Nr1i2 Nuclear receptor subfamily 1 group I member 2 in Mus musculus

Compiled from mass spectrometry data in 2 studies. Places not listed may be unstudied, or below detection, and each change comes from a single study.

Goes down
• wild-type C. rodentium-attached cells (6 dpi) vs uninfected [EpCAM+ colonic epithelial cells sorted from distal colon of C57BL/6 mice]: 1.5x (n=3)
• CRM12 C. rodentium-attached cells (6 dpi) vs uninfected [EpCAM+ colonic epithelial cells sorted from distal colon of C57BL/6 mice]: 1.4x (n=3)

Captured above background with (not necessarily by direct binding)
• PROX1 pull-down vs control IgG [anti-PROX1 and control IgG chromatin pull-downs from crosslinked nuclear extracts of liver of adult C57BL/6N mice]: quantified only in PROX1 (n=4)